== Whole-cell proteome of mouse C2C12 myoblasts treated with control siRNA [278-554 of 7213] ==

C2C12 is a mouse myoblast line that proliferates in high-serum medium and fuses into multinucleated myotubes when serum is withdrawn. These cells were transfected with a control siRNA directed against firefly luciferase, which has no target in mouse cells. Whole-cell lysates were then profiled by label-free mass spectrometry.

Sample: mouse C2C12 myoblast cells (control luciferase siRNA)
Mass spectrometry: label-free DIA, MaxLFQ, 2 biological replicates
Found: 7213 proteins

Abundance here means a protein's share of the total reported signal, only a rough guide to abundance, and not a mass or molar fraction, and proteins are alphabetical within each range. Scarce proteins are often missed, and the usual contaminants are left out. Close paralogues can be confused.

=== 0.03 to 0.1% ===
gene name	description
Aacs	Acetoacetyl-CoA synthetase
Aars1	Alanine--tRNA ligase, cytoplasmic
Abr	Active breakpoint cluster region-related protein
Acaa1a	3-ketoacyl-CoA thiolase A, peroxisomal
Acadl	Long-chain specific acyl-CoA dehydrogenase, mitochondrial
Acadm	Medium-chain specific acyl-CoA dehydrogenase, mitochondrial
Acat1	Acetyl-CoA acetyltransferase, mitochondrial
Acat2	Acetyl-CoA acetyltransferase, cytosolic
Acta1	Actin, alpha skeletal muscle
Actr2	Actin-related protein 2
Actr3	Actin-related protein 3
Adss2	Adenylosuccinate synthetase isozyme 2
Ak1	Adenylate kinase isoenzyme 1
Alyref	THO complex subunit 4
Anp32b	Acidic leucine-rich nuclear phosphoprotein 32 family member B
Anxa4	Annexin A4
Anxa7	Annexin A7
Ap2b1	AP-2 complex subunit beta
Aprt	Adenine phosphoribosyltransferase
Arcn1	Coatomer subunit delta
Arf1	ADP-ribosylation factor 1
Arl6ip5	PRA1 family protein 3
Arpc2	Actin-related protein 2/3 complex subunit 2
Asns	Asparagine synthetase [glutamine-hydrolyzing]
Ass1	Argininosuccinate synthase
Atp1a1	Sodium/potassium-transporting ATPase subunit alpha-1
Atp1b3	Sodium/potassium-transporting ATPase subunit beta-3
Atp5f1c	ATP synthase F(1) complex subunit gamma, mitochondrial
Atp5f1d	ATP synthase F(1) complex subunit delta, mitochondrial
Atp5pb	ATP synthase peripheral stalk subunit b, mitochondrial
Atp5po	ATP synthase peripheral stalk subunit OSCP, mitochondrial
Atp6v0d1	V-type proton ATPase subunit d 1
Bsg	Basigin
Bzw1	eIF5-mimic protein 2
Ca8	Carbonic anhydrase-related protein
Cacybp	Calcyclin-binding protein
Cad	Multifunctional protein CAD
Canx	Calnexin
Capns1	Calpain small subunit 1
Capza2	F-actin-capping protein subunit alpha-2
Capzb	F-actin-capping protein subunit beta
Cars1	Cysteine--tRNA ligase, cytoplasmic
Casp3	Caspase-3
Cct5	T-complex protein 1 subunit epsilon
Ckap4	Cytoskeleton-associated protein 4
Clic4	Chloride intracellular channel protein 4
Cmpk1	UMP-CMP kinase
Cndp2	Cytosolic non-specific dipeptidase
Copa	Coatomer subunit alpha
Copb1	Coatomer subunit beta
Cse1l	Exportin-2
Csrp1	Cysteine and glycine-rich protein 1
Ctsb	Cathepsin B
Cttn	Src substrate cortactin
Cyp2u1	Cytochrome P450 2U1
Dars1	Aspartate--tRNA ligase, cytoplasmic
Dbnl	Drebrin-like protein
Ddost	Dolichyl-diphosphooligosaccharide--protein glycosyltransferase 48 kDa subunit
Ddx1	ATP-dependent RNA helicase DDX1
Ddx21	Nucleolar RNA helicase 2
Ddx39a	ATP-dependent RNA helicase DDX39A
Ddx3x	ATP-dependent RNA helicase DDX3X
Ddx6	Probable ATP-dependent RNA helicase DDX6
Dhfr	Dihydrofolate reductase
Dld	Dihydrolipoyl dehydrogenase, mitochondrial
Dlst	Dihydrolipoyllysine-residue succinyltransferase component of 2-oxoglutarate dehydrogenase complex, mitochondrial
Dstn	Destrin
Eef1b	Elongation factor 1-beta
Ehd1	EH domain-containing protein 1
Ehd4	EH domain-containing protein 4
Eif2s1	Eukaryotic translation initiation factor 2 subunit 1
Eif2s2	Eukaryotic translation initiation factor 2 subunit 2
Eif2s3x	Eukaryotic translation initiation factor 2 subunit 3, X-linked
Eif3a	Eukaryotic translation initiation factor 3 subunit A
Eif3d	Eukaryotic translation initiation factor 3 subunit D
Eif3e	Eukaryotic translation initiation factor 3 subunit E
Eif3l	Eukaryotic translation initiation factor 3 subunit L
Eif3m	Eukaryotic translation initiation factor 3 subunit M
Eif4a2	Eukaryotic initiation factor 4A-II
Eif4g1	Eukaryotic translation initiation factor 4 gamma 1
Eif6	Eukaryotic translation initiation factor 6
Elavl1	ELAV-like protein 1
Eprs1	Bifunctional glutamate/proline--tRNA ligase
Esyt1	Extended synaptotagmin-1
Etfb	Electron transfer flavoprotein subunit beta
Ezr	Ezrin
Fabp5	Fatty acid-binding protein 5
Fasn	Fatty acid synthase
Fbl	rRNA 2'-O-methyltransferase fibrillarin
Fh	Fumarate hydratase, mitochondrial
Fkbp1a	Peptidyl-prolyl cis-trans isomerase FKBP1A
Fus	RNA-binding protein FUS
Fxr1	RNA-binding protein FXR1
G3bp1	Ras GTPase-activating protein-binding protein 1
Gars1	Glycine--tRNA ligase
Get3	ATPase GET3
Glrx3	Glutaredoxin-3
Glud1	Glutamate dehydrogenase 1, mitochondrial
Gmps	GMP synthase [glutamine-hydrolyzing]
Gnb2	Guanine nucleotide-binding protein G(I)/G(S)/G(T) subunit beta-2
Got1	Aspartate aminotransferase, cytoplasmic
Gpd2	Glycerol-3-phosphate dehydrogenase, mitochondrial
Hadh	Hydroxyacyl-coenzyme A dehydrogenase, mitochondrial
Hadha	Trifunctional enzyme subunit alpha, mitochondrial
Hadhb	Trifunctional enzyme subunit beta, mitochondrial
Hars1	Histidine--tRNA ligase, cytoplasmic
Hk1	Hexokinase-1
Hmga1	High mobility group protein HMG-I/HMG-Y
Hnrnpa0	Heterogeneous nuclear ribonucleoprotein A0
Hnrnpd	Heterogeneous nuclear ribonucleoprotein D0
Hnrnpdl	Heterogeneous nuclear ribonucleoprotein D-like
Hnrnpf	Heterogeneous nuclear ribonucleoprotein F
Hsd17b12	Very-long-chain 3-oxoacyl-CoA reductase
Hspa4	Heat shock 70 kDa protein 4
Hspa4l	Heat shock 70 kDa protein 4L
Iars1	Isoleucine--tRNA ligase, cytoplasmic
Ide	Insulin-degrading enzyme
Idh1	Isocitrate dehydrogenase [NADP] cytoplasmic
Idh2	Isocitrate dehydrogenase [NADP], mitochondrial
Iqgap1	Ras GTPase-activating-like protein IQGAP1
Itgb1	Integrin beta-1
Khsrp	Far upstream element-binding protein 2
Kif5b	Kinesin-1 heavy chain
Kpna2	Importin subunit alpha-1
Kpnb1	Importin subunit beta-1
Lars1	Leucine--tRNA ligase, cytoplasmic
Lyn	Tyrosine-protein kinase Lyn
Mapk1	Mitogen-activated protein kinase 1
Mcm3	DNA replication licensing factor MCM3
Mcm5	DNA replication licensing factor MCM5
Mmp14	Matrix metalloproteinase-14
Mtap	S-methyl-5'-thioadenosine phosphorylase
Mthfd1	C-1-tetrahydrofolate synthase, cytoplasmic
Mthfd1l	Monofunctional C1-tetrahydrofolate synthase, mitochondrial
Myh14	Myosin-14
Myl12a	Myosin, light chain 12A, regulatory, non-sarcomeric
Myl6	Myosin light polypeptide 6
Myl9	Myosin regulatory light polypeptide 9
Myo1c	Unconventional myosin-Ic
Myof	Myoferlin
Naca	Nascent polypeptide-associated complex subunit alpha, muscle-specific form
Nans	N-acetylneuraminate-9-phosphate synthase
Nap1l1	Nucleosome assembly protein 1-like 1
Ndufa13	NADH dehydrogenase [ubiquinone] 1 alpha subcomplex subunit 13
Ndufs1	NADH-ubiquinone oxidoreductase 75 kDa subunit, mitochondrial
Nes	Nestin
Nexn	Nexilin
Niban2	Protein Niban 2
Nono	Non-POU domain-containing octamer-binding protein
Npc2	NPC intracellular cholesterol transporter 2
Nudc	Nuclear migration protein nudC
Nudt21	Cleavage and polyadenylation specificity factor subunit 5
Oat	Ornithine aminotransferase, mitochondrial
Ogdh	2-oxoglutarate dehydrogenase complex component E1
Ostf1	Osteoclast-stimulating factor 1
Oxct1	Succinyl-CoA:3-ketoacid coenzyme A transferase 1, mitochondrial
Pa2g4	Proliferation-associated protein 2G4
Pabpc1	Polyadenylate-binding protein 1
Pafah1b2	Platelet-activating factor acetylhydrolase IB subunit alpha2
Paics	Bifunctional phosphoribosylaminoimidazole carboxylase/phosphoribosylaminoimidazole succinocarboxamide synthetase
Park7	Parkinson disease protein 7 homolog
Pdap1	28 kDa heat- and acid-stable phosphoprotein
Pdia4	Protein disulfide-isomerase A4
Pdlim1	PDZ and LIM domain protein 1
Pebp1	Phosphatidylethanolamine-binding protein 1
Pfkp	ATP-dependent 6-phosphofructokinase, platelet type
Pld3	5'-3' exonuclease PLD3
Plin3	Perilipin-3
Pms2	Mismatch repair endonuclease PMS2
Ppp1ca	Serine/threonine-protein phosphatase PP1-alpha catalytic subunit
Ppp1cb	Serine/threonine-protein phosphatase PP1-beta catalytic subunit
Ppp2r1a	Serine/threonine-protein phosphatase 2A 65 kDa regulatory subunit A alpha isoform
Prdx3	Thioredoxin-dependent peroxide reductase, mitochondrial
Prkar1a	cAMP-dependent protein kinase type I-alpha regulatory subunit
Prpf19	Pre-mRNA-processing factor 19
Psma1	Proteasome subunit alpha type-1
Psma3	Proteasome subunit alpha type-3
Psma4	Proteasome subunit alpha type-4
Psma5	Proteasome subunit alpha type-5
Psma6	Proteasome subunit alpha type-6
Psma7	Proteasome subunit alpha type-7
Psmb1	Proteasome subunit beta type-1
Psmb4	Proteasome subunit beta type-4
Psmb6	Proteasome subunit beta type-6
Psmc1	26S proteasome regulatory subunit 4
Psmc2	26S proteasome regulatory subunit 7
Psmc3	26S proteasome regulatory subunit 6A
Psmc4	26S proteasome regulatory subunit 6B
Psmc5	26S proteasome regulatory subunit 8
Psmc6	26S proteasome regulatory subunit 10B
Psmd11	26S proteasome non-ATPase regulatory subunit 11
Psmd13	26S proteasome non-ATPase regulatory subunit 13
Psmd14	26S proteasome non-ATPase regulatory subunit 14
Psmd6	26S proteasome non-ATPase regulatory subunit 6
Psmd7	26S proteasome non-ATPase regulatory subunit 7
Ptbp1	Polypyrimidine tract-binding protein 1
Pttg1ip	Pituitary tumor-transforming gene 1 protein-interacting protein
Pycr3	Pyrroline-5-carboxylate reductase 3
Rab10	Ras-related protein Rab-10
Rab2a	Ras-related protein Rab-2A
Rab6a	Ras-related protein Rab-6A
Rap1b	Ras-related protein Rap-1b
Rars1	Arginine--tRNA ligase, cytoplasmic
Rbm3	RNA-binding protein 3
Rcc2	Protein RCC2
Rpl21	Large ribosomal subunit protein eL21
Rpl24	Large ribosomal subunit protein eL24
Rpl30	Large ribosomal subunit protein eL30
Rpl32	Large ribosomal subunit protein eL32
Rpl34	Large ribosomal subunit protein eL34
Rpl35a	Large ribosomal subunit protein eL33
Rpl36a	Large ribosomal subunit protein eL42
Rpn1	Dolichyl-diphosphooligosaccharide--protein glycosyltransferase subunit 1
Rpn2	Dolichyl-diphosphooligosaccharide--protein glycosyltransferase subunit 2
Rps15	Small ribosomal subunit protein uS19
Rps19	Small ribosomal subunit protein eS19
Rrbp1	Ribosome-binding protein 1
Rtn4	Reticulon-4
Ruvbl1	RuvB-like 1
S100a10	Protein S100-A10
S100a4	Protein S100-A4
Sar1a	Small COPII coat GTPase SAR1A
Sarnp	SAP domain-containing ribonucleoprotein
Sars1	Serine--tRNA ligase, cytoplasmic
Sec31a	Protein transport protein Sec31A
Septin11	Septin-11
Septin9	Septin-9
Serbp1	SERPINE1 mRNA-binding protein 1
Serpinb1a	Leukocyte elastase inhibitor A
Serpinb9b	R86
Set	Protein SET
Sfpq	Splicing factor, proline- and glutamine-rich
Sh3kbp1	SH3 domain-containing kinase-binding protein 1
Shmt2	Serine hydroxymethyltransferase, mitochondrial
Slc25a3	Solute carrier family 25 member 3
Snrpd3	Small nuclear ribonucleoprotein Sm D3
Snx2	Sorting nexin-2
Snx9	Sorting nexin-9
Sparc	SPARC
Srm	Spermidine synthase
Srsf1	Serine/arginine-rich splicing factor 1
Srsf3	Serine/arginine-rich splicing factor 3
Srsf7	Serine/arginine-rich splicing factor 7
Ssb	Lupus La protein homolog
Ssr1	Translocon-associated protein subunit alpha
Strap	Serine-threonine kinase receptor-associated protein
Syncrip	Heterogeneous nuclear ribonucleoprotein Q
Tagln2	Transgelin-2
Tardbp	TAR DNA-binding protein 43
Tmc5	Transmembrane channel-like protein 5
Tmed10	Transmembrane emp24 domain-containing protein 10
Tmed9	Transmembrane emp24 domain-containing protein 9
Tmpo	Lamina-associated polypeptide 2, isoforms alpha/zeta
Tpm1	Tropomyosin alpha-1 chain
Trim28	Transcription intermediary factor 1-beta
Ttll12	Tubulin--tyrosine ligase-like protein 12
Tubb4a	Tubulin beta-4A chain
Txnrd1	Thioredoxin reductase 1, cytoplasmic
U2af1	Splicing factor U2AF 35 kDa subunit
U2af2	Splicing factor U2AF 65 kDa subunit
Ube2l3	Ubiquitin-conjugating enzyme E2 L3
Ube2n	Ubiquitin-conjugating enzyme E2 N
Ube2v2	Ubiquitin-conjugating enzyme E2 variant 2
Uggt1	UDP-glucose:glycoprotein glucosyltransferase 1
Uqcrc1	Cytochrome b-c1 complex subunit 1, mitochondrial
Usp14	Ubiquitin carboxyl-terminal hydrolase 14
Vars1	Valine--tRNA ligase
Vdac1	Non-selective voltage-gated ion channel VDAC1
Vdac3	Non-selective voltage-gated ion channel VDAC3
Vps29	Vacuolar protein sorting-associated protein 29
Vps35	Vacuolar protein sorting-associated protein 35
Vwa5a	von Willebrand factor A domain-containing protein 5A
Xpnpep1	Xaa-Pro aminopeptidase 1
Ybx1	Y-box-binding protein 1
Ywhab	14-3-3 protein beta/alpha
Ywhag	14-3-3 protein gamma
Ywhah	14-3-3 protein eta